ERD10 (Dehydrin ERD10), Arabidopsis thaliana

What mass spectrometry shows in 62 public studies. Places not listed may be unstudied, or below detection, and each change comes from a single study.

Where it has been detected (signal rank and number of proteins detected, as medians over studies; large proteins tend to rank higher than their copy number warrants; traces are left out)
* leaf epidermis: #190 of 3700 (1 study)
* leaf epidermis (Arabidopsis thaliana with Fusarium graminearum): #270 of 3600 (1 study)
* leaf: #500 of 2500 (15 studies, middle half 350 to 650)
* leaf trichomes: #340 of 940 (1 study)
* whole plant: #920 of 4600 (5 studies, 400 to 1700)
* cell suspension culture: #970 of 4800 (1 study)
* shoot: #1100 of 4400 (3 studies, 640 to 3100)
* seedling: #1100 of 4000 (15 studies, middle half 670 to 1400)
* root: #1300 of 4700 (4 studies, 220 to 1900)
* cultured cells: #1400 of 3100 (2 studies, 920 to 1900)
* rosette: #1600 of 3100 (4 studies, 460 to 2200)

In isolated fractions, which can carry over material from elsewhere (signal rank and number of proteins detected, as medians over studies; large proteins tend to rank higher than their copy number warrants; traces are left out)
* leaf, endogenous peptides: #18 of 180 (1 study)
* leaf, Golgi apparatus: #70 of 730 (1 study)
* hypocotyl, cytosol: #280 of 2900 (1 study)
* leaf, thylakoid membranes: #260 of 2000 (1 study)
* leaf, membranes: #290 of 2000 (2 studies, 170 to 410)
* leaf apoplast, apoplastic fluid (Arabidopsis thaliana with Albugo laibachii): #460 of 2000 (1 study)
* chloroplasts: #1000 of 3700 (1 study)

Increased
* Arabidopsis thaliana suspension cell cultures; phosphate vs phosphite: 2.7x (n=4)
* rosette leaves of Arabidopsis thaliana Col-0 plants; combined high light and chilling stress (72 h) vs control conditions, in Col-0: 4x (n=3)
* rosette leaves of Arabidopsis thaliana spsa1 mutant plants; combined high light and chilling stress (72 h) vs control conditions, in spsa1 mutant: 2.9x (n=3)
* leaves of 4-week-old Arabidopsis thaliana Col-0 plants; heat stress (42 °C, 2 h) vs untreated: 2.2x (n=3)
* apoplastic cell wall-associated proteins extracted with CaCl2 from rosettes of Arabidopsis thaliana accession Col-0; cold acclimation vs non-acclimated: 2.5x (n=4)
* rosettes of Arabidopsis thaliana Col-0 plants grown in 12 h light/12 h dark; 90 min twilight vs 0 min twilight in wild type: 1.9x (n=4)
* whole seedlings of Arabidopsis thaliana Col-0 grown 3 days in the dark; 24 h white light vs 0 h (etiolated): 1.6x (n=3)
* wild-type Arabidopsis thaliana seedlings; heat acclimation (37 °C, 4.5 h) vs control 22 °C, wild type: 2.5x (n=3)
* rof1 rof2 double mutant Arabidopsis thaliana seedlings; heat acclimation (37 °C, 4.5 h) vs control 22 °C, rof1 rof2 double mutant: 3.1x (n=3)
* Arabidopsis thaliana Col-0 plants; nitrogen starvation vs control with nitrogen: 1.7x (n=4)
* Arabidopsis thaliana plants; nitrogen starvation vs control with nitrogen, in atg5 knockout: 1.8x (n=4)
* Arabidopsis thaliana plants; nitrogen starvation vs control with nitrogen, in atg7 knockout: 1.7x (n=4)
* Arabidopsis thaliana plants; carbon starvation vs control with carbon, in atg8 nine-gene mutant: 1.6x (n=4)

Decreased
* leaves of mature rosette of Arabidopsis thaliana; ciaf1-1 mutant vs wild type Col-0: 1.3x (n=2)
* leaves of Arabidopsis thaliana plants; hypk-1 mutant vs wild type: 1.7x (n=3)
* leaves of Arabidopsis thaliana plants; hypk-3 mutant vs wild type: 1.9x (n=3)
* leaves of Arabidopsis thaliana; amiNAA10 knockdown vs wild type: 3.4x (n=3)
* leaves of Arabidopsis thaliana; amiNAA15 knockdown vs wild type: 1.5x (n=3)
* seeds of Arabidopsis thaliana accession Col-0; imbibed (48 h) vs after-ripened seeds, monosomal fraction: 6.2x (n=3)
* Arabidopsis thaliana cell suspension cultures; light-grown vs dark-grown: 2.1x (n=4)

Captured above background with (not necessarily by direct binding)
* transgenic Arabidopsis thaliana seedlings expressing TurboID fusions, grown 16 days on 14N or 15N medium; BIN2-YFP-TurboID vs YFP-YFP-TurboID proximity labeling: 3.5x (n=2)
* streptavidin pull-downs of biotinylated proteins from five-day-old Arabidopsis thaliana seedlings; TurboID-YFP-REM1.2 vs Col-0 without TurboID, both in 0.5 M sorbitol for 15 min: quantified only in REM1.2 sorbitol (n=3)

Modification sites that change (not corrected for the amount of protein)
* K6 ubiquitination (K-ε-GG) (P42759): 10-day-old Arabidopsis thaliana seedlings; dexamethasone (10 µM, 6 h, VND7 induction) vs mock, in VND7-VP16-GR line: 1.8x higher (n=4)